Mus musculus Hadhb (Trifunctional enzyme subunit beta, mitochondrial) (entries 1 to 288 of 576)

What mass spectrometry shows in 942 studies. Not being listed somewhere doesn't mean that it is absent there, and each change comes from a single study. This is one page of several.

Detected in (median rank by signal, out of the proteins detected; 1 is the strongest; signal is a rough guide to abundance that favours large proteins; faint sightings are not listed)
brown adipose tissue — no. 13 of 3800 (12 studies, middle half 13 to 17)
adipose tissue — no. 23 of 6500 (1 study)
right ventricle — no. 21 of 4800 (4 studies, 16 to 30)
left ventricle — no. 27 of 4600 (7 studies, 12 to 100)
left atrium — no. 38 of 5300 (2 studies, 18 to 58)
heart infarct border zone — no. 31 of 2900 (1 study)
heart — no. 36 of 3300 (40 studies, middle half 28 to 44)
right atrium — no. 47 of 5500 (2 studies, 17 to 77)
heart left ventricle — no. 34 of 2500 (8 studies, middle half 24 to 38)
muscle-tendon junction — no. 47 of 3400 (1 study)
cardiomyocytes — no. 32 of 1600 (4 studies, 21 to 67)
gastric epithelial cells — no. 55 of 4400 (1 study)
intestinal epithelial cells — no. 84 of 7300 (1 study)
gonadal white adipocytes — no. 98 of 7600 (1 study)
diaphragm — no. 93 of 6100 (1 study)
thoracic aorta — no. 90 of 4400 (2 studies, 28 to 150)
pancreatic islets — no. 100 of 5500 (7 studies, 39 to 220)
skeletal muscle fibers — no. 53 of 1500 (3 studies, 28 to 90)
astrocytes — no. 120 of 6800 (2 studies, 91 to 140)
primary hepatocytes — no. 100 of 4900 (2 studies, 50 to 160)
hepatocytes — no. 89 of 3600 (6 studies, 43 to 340)
soleus muscle — no. 79 of 2700 (9 studies, middle half 54 to 110)
submandibular gland — no. 100 of 3900 (1 study)
thymus — no. 150 of 7800 (3 studies, 110 to 210)
small intestine — no. 130 of 6000 (2 studies, 90 to 180)
liver — no. 120 of 4400 (98 studies, middle half 94 to 150)
kidney tubules — no. 140 of 6100 (2 studies, 110 to 160)
liver-recruited macrophages — no. 120 of 4600 (1 study)
muscle — no. 110 of 3500 (3 studies, 81 to 120)
small intestine epithelium — no. 130 of 4200 (2 studies, 110 to 150)
extensor digitorum longus muscle — no. 110 of 3400 (2 studies, 89 to 140)
sperm — no. 130 of 4200 (3 studies, 110 to 160)
subcutaneous white adipose tissue — no. 160 of 6100 (3 studies, 120 to 170)
gonadal adipose tissue — no. 160 of 6400 (1 study)
stomach — no. 190 of 7700 (3 studies, 150 to 210)
ovary — no. 180 of 6900 (2 studies, 160 to 200)
cardiac outflow tract — no. 180 of 6200 (1 study)
colon epithelium (Mus musculus with Citrobacter rodentium) — no. 180 of 6300 (1 study)
glomeruli — no. 230 of 9700 (1 study)
kidney glomerulus — no. 220 of 8800 (1 study)
reprogrammed hepatocytes — no. 150 of 3800 (1 study)
kidney — no. 160 of 4600 (29 studies, middle half 120 to 230)
heart endothelial cells — no. 71 of 820 (1 study)
colon enterocytes — no. 96 of 1500 (1 study)
bone marrow inflammatory monocytes — no. 200 of 6700 (1 study)
brain endothelial cells — no. 140 of 3100 (7 studies, 98 to 460)
kidney (Mus musculus with Mouse kidney parvovirus) — no. 120 of 2100 (1 study)
skeletal muscle — no. 140 of 3000 (18 studies, middle half 110 to 170)
subcutaneous adipose tissue — no. 210 of 6200 (2 studies, 110 to 300)
spermatocytes — no. 220 of 7000 (1 study)
colon absorptive progenitor cells — no. 110 of 1600 (1 study)
aorta — no. 140 of 2800 (6 studies, 94 to 210)
large intestine — no. 230 of 7300 (1 study)
gastrocnemius muscle — no. 130 of 2300 (8 studies, middle half 120 to 180)
triceps brachii muscle — no. 120 of 2000 (1 study)
proximal colon — no. 210 of 5900 (1 study)
testis — no. 190 of 4800 (10 studies, middle half 160 to 220)
ear dermis — no. 120 of 2000 (1 study)
bEnd.3 cells — no. 210 of 5300 (2 studies, 200 to 220)
colon epithelial cells — no. 200 of 4700 (5 studies, 52 to 730)
epididymal white adipose tissue — no. 200 of 4800 (5 studies, 150 to 260)
alveolar macrophages — no. 190 of 4000 (1 study)
tibialis anterior muscle — no. 130 of 1900 (4 studies, 99 to 160)
back skin dermis — no. 130 of 1900 (1 study)
distal colon — no. 240 of 6000 (1 study)
dorsal root ganglion — no. 280 of 7900 (3 studies, 240 to 290)
suprachiasmatic nucleus — no. 120 of 1500 (1 study)
cecum — no. 210 of 4200 (1 study)
mesangial cells — no. 190 of 3500 (1 study)
γδT17 cells — no. 250 of 6100 (1 study)
dorsal root ganglion macrophages — no. 140 of 1900 (1 study)
lymph node fibroblastic reticular cells — no. 170 of 2800 (1 study)
spinal cord neural stem cells — no. 240 of 5400 (1 study)
spinal cord stem cell cultures — no. 230 of 4900 (1 study)
podocytes — no. 250 of 5500 (2 studies, 200 to 290)
colon crypt stem cells — no. 140 of 1600 (1 study)
Y1 cells — no. 200 of 3400 (1 study)
rectus femoris muscle — no. 180 of 2700 (1 study)
aortic arch — no. 140 of 1700 (3 studies, 71 to 200)
embryonic heart ventricle — no. 78 of 500 (1 study)
alveolar type 2 cells — no. 220 of 3700 (1 study)
aortic root — no. 180 of 2400 (1 study)
Hoxb8-derived macrophages — no. 260 of 5100 (2 studies, 180 to 340)
NCU10K cells — no. 220 of 3600 (1 study)
pelvis — no. 280 of 6100 (1 study)
sublingual gland — no. 220 of 3900 (1 study)
cortical cultures — no. 240 of 4200 (1 study)
MIN6 cells — no. 280 of 5600 (2 studies, 170 to 380)
flexor digitorum brevis muscle — no. 150 of 1700 (1 study)
type II pneumocytes — no. 150 of 1600 (1 study)
hippocampal neurons — no. 320 of 7300 (2 studies)
mini-oocytes — no. 290 of 6000 (1 study)
microglia — no. 280 of 5600 (10 studies, middle half 180 to 310)
round spermatids — no. 300 of 6100 (2 studies, 180 to 410)
glomerulus — no. 250 of 4200 (5 studies, 36 to 470)
jejunum — no. 260 of 4500 (4 studies, 79 to 650)
back skin — no. 240 of 3600 (1 study)
preosteoclasts — no. 290 of 5600 (1 study)
visceral adipose tissue — no. 310 of 6300 (2 studies, 140 to 480)
splenic red pulp macrophages — no. 320 of 6400 (1 study)
glomerular endothelial cells — no. 250 of 4000 (1 study)
liver sinusoidal endothelial cells — no. 320 of 6500 (1 study)
cerebral microvessels — no. 190 of 2300 (1 study)
intestinal organoids — no. 270 of 4600 (3 studies, 240 to 310)
quadriceps muscle — no. 230 of 3100 (3 studies, 170 to 510)
late 2-cell embryo — no. 300 of 5200 (2 studies, 250 to 350)
spleen B cells — no. 320 of 5900 (2 studies, 310 to 320)
spermatogonia — no. 330 of 5900 (2 studies, 180 to 480)
lymph node T cells — no. 360 of 7000 (1 study)
pulmonary artery smooth muscle cells — no. 200 of 2200 (1 study)
pancreatic epithelial cells — no. 320 of 5400 (1 study)
kidney medullary cells — no. 280 of 4200 (1 study)
forearm bone — no. 350 of 6400 (1 study)
IMG microglial cells — no. 380 of 7700 (2 studies, 300 to 470)
hepatoma cells — no. 410 of 8600 (1 study)
colon secretory progenitor cells — no. 150 of 1100 (1 study)
circle of Willis — no. 280 of 4000 (1 study)
calvaria — no. 300 of 4600 (1 study)
colon (Mus musculus with Citrobacter rodentium) — no. 310 of 4700 (1 study)
paw skin — no. 380 of 6900 (2 studies, 360 to 390)
cortical GFP-negative cells — no. 290 of 3900 (2 studies, 220 to 350)
colon — no. 270 of 3400 (11 studies, middle half 200 to 310)
B cells — no. 370 of 6000 (3 studies, 350 to 720)
naive CD4+ T cells — no. 280 of 3500 (4 studies, 210 to 390)
cardiac endothelial cells — no. 220 of 2100 (1 study)
CD4+ T cells — no. 380 of 6100 (9 studies, middle half 340 to 570)
cortical cultures (Mus musculus with Human alphaherpesvirus 1) — no. 310 of 4100 (1 study)
spleen — no. 390 of 6600 (11 studies, middle half 340 to 500)
cortical thymic epithelial cells — no. 260 of 2900 (1 study)
naive CD8+ T cells — no. 340 of 4700 (2 studies, 260 to 410)
late 1-cell embryo — no. 350 of 5200 (2 studies, 270 to 440)
peritoneal macrophages — no. 400 of 6800 (1 study)
trachea — no. 180 of 1300 (1 study)
peritoneal exudate cells — no. 340 of 4700 (1 study)
plantaris muscle — no. 86 of 300 (1 study)
macrophages — no. 370 of 5500 (2 studies, 360 to 380)
B16 cells — no. 380 of 5600 (1 study)
hematopoietic progenitor cells — no. 420 of 6600 (1 study)
natural killer cells — no. 350 of 4600 (2 studies, 330 to 360)
sciatic nerve — no. 410 of 6400 (5 studies, 210 to 500)
superior mesenteric artery — no. 260 of 2400 (1 study)
cancer-associated fibroblasts — no. 390 of 5500 (1 study)
carotid artery — no. 90 of 300 (1 study)
lung — no. 370 of 5000 (21 studies, middle half 260 to 550)
lineage-negative bone marrow cells — no. 340 of 4000 (1 study)
lung fibroblasts — no. 450 of 7100 (1 study)
KP-1 cells — no. 320 of 3600 (1 study)
pericytes — no. 380 of 5000 (1 study)
skeletal muscle endothelial cells — no. 160 of 810 (1 study)
C2C12 myotubes — no. 330 of 3700 (4 studies, 43 to 480)
intestine — no. 430 of 6000 (4 studies, 360 to 1200)
primary myoblasts — no. 390 of 5000 (2 studies, 360 to 420)
brainstem — no. 320 of 3300 (1 study)
germinal vesicle oocytes — no. 340 of 3800 (2 studies, 220 to 460)
lung tumor — no. 390 of 5000 (2 studies, 320 to 470)
cortical astrocytes — no. 350 of 3900 (2 studies, 320 to 380)
EpH4 cells — no. 240 of 1800 (1 study)
T cells — no. 400 of 5100 (4 studies, 200 to 870)
ventral tegmental area — no. 320 of 3200 (1 study)
bone marrow-derived dendritic cells (Mus musculus with Murine coronavirus) — no. 290 of 2600 (1 study)
Th17 cells — no. 390 of 4600 (2 studies, 130 to 650)
ileum (Mus musculus with Schistosoma mansoni) — no. 190 of 1100 (1 study)
activated B cells — no. 520 of 7800 (2 studies, 440 to 600)
forebrain — no. 400 of 4700 (2 studies, 160 to 650)
spinal cord macrophages — no. 540 of 8400 (1 study)
osteoclasts — no. 350 of 3400 (1 study)
Neuro-2a cells — no. 430 of 5200 (4 studies, 350 to 900)
cultured microglia — no. 500 of 7000 (1 study)
GT1-7 cells — no. 360 of 3700 (1 study)
neuroblastoma tumor — no. 540 of 8200 (2 studies, 260 to 820)
tenocytes — no. 480 of 6200 (1 study)
femur — no. 370 of 3700 (2 studies, 340 to 400)
leukemia stem cells — no. 480 of 6100 (2 studies, 450 to 510)
peritoneal mast cells — no. 420 of 4700 (1 study)
LM3 cells — no. 470 of 5800 (1 study)
inhibitory forebrain neurons — no. 380 of 3800 (1 study)
C2C12 cells — no. 490 of 6100 (2 studies, 450 to 530)
spinal cord — no. 360 of 3300 (6 studies, 220 to 530)
RAW264.7 cells — no. 460 of 5100 (4 studies, 120 to 620)
lung endothelial cells — no. 200 of 900 (1 study)
mIMCD-3 cells — no. 470 of 5100 (2 studies, 430 to 500)
marginal zone B cells — no. 460 of 4900 (1 study)
liver endothelial cells — no. 420 of 4100 (1 study)
blastocyst — no. 430 of 4200 (5 studies, 240 to 570)
splenic marginal zone B cells — no. 470 of 4900 (1 study)
MEF cells — no. 480 of 5100 (1 study)
skin — no. 340 of 2600 (4 studies, 170 to 420)
blood basophils — no. 410 of 3700 (1 study)
Paneth cells — no. 460 of 4600 (1 study)
MII oocytes — no. 420 of 3800 (4 studies, 250 to 560)
colon tuft cells — no. 200 of 830 (1 study)
fibroblasts — no. 560 of 6400 (2 studies, 420 to 690)
neural stem cells — no. 430 of 3600 (4 studies, 160 to 1700)
Paneth cells (Mus musculus with Salmonella enterica) — no. 490 of 4600 (1 study)
prostate — no. 400 of 3100 (2 studies, 310 to 500)
reticulocytes — no. 330 of 2000 (1 study)
skin fibroblasts — no. 540 of 5400 (1 study)
MH22a cells — no. 590 of 6300 (1 study)
thalamus — no. 540 of 5200 (2 studies, 460 to 620)
B16-F10 cells — no. 650 of 7400 (1 study)
CD8+ T cells — no. 610 of 6500 (15 studies, middle half 420 to 840)
BV-2 cells — no. 600 of 6000 (5 studies, 480 to 1000)
Ba/F3 cells — no. 540 of 4900 (3 studies, 400 to 690)
hypothalamus — no. 480 of 3900 (9 studies, middle half 410 to 620)
forepaw — no. 460 of 3500 (1 study)
bone marrow pro/pre-B cells — no. 510 of 4200 (1 study)
MutuDC cells — no. 630 of 6400 (1 study)
blood progenitor cells — no. 720 of 8300 (1 study)
bone marrow monocytes — no. 510 of 4100 (1 study)
nucleus pulposus — no. 520 of 4300 (1 study)
pancreas — no. 550 of 4800 (4 studies, 360 to 610)
hippocampal slice culture — no. 340 of 1800 (1 study)
lacrimal gland — no. 310 of 1500 (1 study)
Purkinje cells — no. 420 of 2600 (1 study)
AML cells — no. 610 of 5600 (1 study)
BMA3.1A7 cells — no. 610 of 5500 (1 study)
calvarial osteoblasts — no. 580 of 4800 (1 study)
midbrain — no. 590 of 5100 (1 study)
cultured hippocampal neurons — no. 550 of 4400 (1 study)
immortalized macrophages — no. 490 of 3400 (2 studies)
8-cell embryo — no. 360 of 1900 (4 studies, 220 to 540)
forebrain excitatory neurons — no. 580 of 4700 (1 study)
NIH-3T3 cells — no. 580 of 4600 (8 studies, middle half 530 to 730)
bone marrow-derived macrophages — no. 520 of 3600 (13 studies, middle half 400 to 630)
intestinal crypts — no. 530 of 3800 (2 studies, 510 to 550)
activated CD4+ T cells — no. 590 of 4600 (2 studies, 580 to 600)
cortico-hippocampal neurons — no. 540 of 3800 (1 study)
4-cell embryo — no. 370 of 1700 (4 studies, 240 to 550)
bone marrow-derived dendritic cells — no. 480 of 2900 (2 studies, 240 to 710)
small cell lung cancer cells — no. 670 of 5700 (1 study)
full-grown oocytes — no. 510 of 3200 (2 studies, 340 to 670)
muscle stem cells — no. 690 of 5900 (2 studies, 160 to 1200)
brain — no. 600 of 4400 (43 studies, middle half 420 to 780)
somites — no. 790 of 7500 (1 study)
oocytes — no. 410 of 2000 (8 studies, middle half 300 to 620)
anterior presomitic mesoderm — no. 800 of 7500 (1 study)
bone marrow — no. 480 of 2600 (5 studies, 320 to 580)
cerebellum — no. 550 of 3500 (12 studies, middle half 430 to 630)
cytotoxic T cells — no. 760 of 6600 (5 studies, 740 to 1000)
J774A.1 cells — no. 720 of 5900 (1 study)
corpus callosum — no. 680 of 5100 (2 studies, 530 to 820)
embryonic fibroblasts — no. 670 of 4800 (26 studies, middle half 530 to 870)
LLC cells — no. 710 of 5500 (1 study)
activated splenocytes — no. 690 of 5000 (1 study)
CLU177 cells — no. 620 of 4100 (1 study)
KPK cells — no. 590 of 3700 (1 study)
ileum — no. 390 of 1600 (3 studies, 260 to 620)
posterior presomitic mesoderm — no. 840 of 7400 (1 study)
N9 microglia — no. 780 of 6300 (1 study)
AML12 cells — no. 630 of 4100 (3 studies, 410 to 810)
embryonic cerebral cortex — no. 780 of 6200 (2 studies, 500 to 1100)
neural retina — no. 790 of 6200 (2 studies, 660 to 910)
oocytes and preimplantation embryos — no. 510 of 2600 (1 study)
immortalized bone marrow-derived macrophages — no. 660 of 4400 (5 studies, 430 to 960)
2-cell embryo — no. 430 of 1800 (2 studies, 420 to 450)
preCFU-E bone marrow progenitors — no. 680 of 4400 (1 study)
tail tendon — no. 490 of 2300 (1 study)
tendon — no. 560 of 3000 (2 studies, 95 to 1000)
abscess interface (Mus musculus with Staphylococcus aureus) — no. 480 of 2200 (1 study)
kidney cortex — no. 440 of 1800 (1 study)
blood myeloid cells — no. 810 of 6000 (1 study)
iKras PDAC cells — no. 750 of 5100 (1 study)
morula — no. 530 of 2400 (4 studies, 250 to 710)
spleen T cells — no. 620 of 3300 (1 study)
T-cell blasts — no. 700 of 4100 (1 study)
hippocampus — no. 690 of 4100 (48 studies, middle half 470 to 800)
prefrontal cortex — no. 820 of 5600 (4 studies, 440 to 890)
preMegE bone marrow progenitors — no. 720 of 4200 (1 study)
periodontal ligament — no. 250 of 500 (1 study)
LSK hematopoietic stem and progenitor cells — no. 440 of 1500 (1 study)
olfactory bulb — no. 690 of 3600 (3 studies, 270 to 720)
bone marrow neutrophils — no. 700 of 3700 (4 studies, 360 to 840)
cortical projection neurons — no. 430 of 1400 (1 study)
metaphase II oocytes — no. 470 of 1600 (1 study)
embryo head — no. 1000 of 7400 (1 study)
NSC-34 cells — no. 930 of 6300 (1 study)
cortical neurons (Mus musculus with West Nile virus) — no. 820 of 4800 (1 study)
cerebral cortex — no. 780 of 4400 (16 studies, middle half 560 to 970)
colonic mucus — no. 460 of 1500 (1 study)
E0771 cells — no. 920 of 6000 (1 study)
striatum — no. 840 of 4900 (10 studies, middle half 710 to 850)
RAW264.7 cells (Mus musculus with Streptococcus suis) — no. 640 of 2800 (1 study)
embryo — no. 900 of 5400 (2 studies, 210 to 1600)
cornea — no. 410 of 1100 (1 study)
cortical neurons — no. 890 of 5200 (8 studies, middle half 750 to 1000)
primary neurons — no. 890 of 5000 (2 studies, 340 to 1400)
neocortex — no. 900 of 5100 (1 study)
splenic CD4+ T cells — no. 530 of 1700 (1 study)